== KCNAB2, Voltage-gated potassium channel subunit beta-2, Sus scrofa ==

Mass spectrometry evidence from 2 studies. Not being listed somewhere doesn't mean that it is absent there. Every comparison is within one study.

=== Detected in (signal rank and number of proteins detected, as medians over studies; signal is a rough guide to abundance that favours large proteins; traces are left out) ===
- peripheral blood mononuclear cells	rank 890 of 2800 (1 study)
- caudate nucleus	rank 1200 of 5100 (1 study)
- cerebral cortex	rank 1200 of 4600 (1 study)